== Caenorhabditis elegans cyp-13A2 (Putative cytochrome P450 CYP13A2) ==

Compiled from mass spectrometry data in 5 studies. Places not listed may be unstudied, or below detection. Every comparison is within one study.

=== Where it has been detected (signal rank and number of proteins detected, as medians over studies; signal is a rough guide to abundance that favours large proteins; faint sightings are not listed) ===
- L4 larva  no. 2800 of 6000 (1 study)
- whole body  no. 3200 of 5300 (1 study)
- young adult  no. 3300 of 4900 (1 study)
- whole animal  no. 3900 of 6000 (1 study)

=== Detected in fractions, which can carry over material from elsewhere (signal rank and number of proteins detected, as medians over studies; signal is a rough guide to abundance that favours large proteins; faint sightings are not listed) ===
- L4 larva, mitochondria  no. 1200 of 5900 (1 study)

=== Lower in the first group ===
- day 6 vs day 0, wild type [insoluble protein aggregates from Caenorhabditis elegans]: quantified only in wt D0 (n=3)
- cisplatin (300 ug/ml, 6 h) vs untreated, in sek-1 mutants [1-day-old adult Caenorhabditis elegans sek-1 mutant worms]: 1.6× (n=4)